Collagen type III alpha 1 chain (COL3A1) in Equus caballus

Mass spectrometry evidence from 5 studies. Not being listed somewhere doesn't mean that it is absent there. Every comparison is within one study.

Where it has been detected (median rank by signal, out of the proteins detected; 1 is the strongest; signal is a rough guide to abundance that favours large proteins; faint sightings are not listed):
articular cartilage — no. 48 of 3000 (1 study)
myofibroblasts — no. 120 of 3200 (1 study)
deep digital flexor tendon — no. 140 of 3900 (1 study)
superficial digital flexor tendon — no. 200 of 4600 (1 study)
common digital extensor tendon — no. 250 of 3800 (1 study)
dental pulp — no. 220 of 880 (1 study)
left atrium — no. 1300 of 2500 (1 study)

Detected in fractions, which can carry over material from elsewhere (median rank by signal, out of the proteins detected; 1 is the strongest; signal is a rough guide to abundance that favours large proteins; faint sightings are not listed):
co-culture, culture medium — no. 5 of 600 (1 study)
myofibroblasts, culture medium — no. 7 of 610 (1 study)
endometrial mesenchymal stem cells, culture medium — no. 5 of 230 (1 study)

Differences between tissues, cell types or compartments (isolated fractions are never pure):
deep digital flexor tendon vs common digital extensor tendon, in Equus caballus: 2× higher (n=19)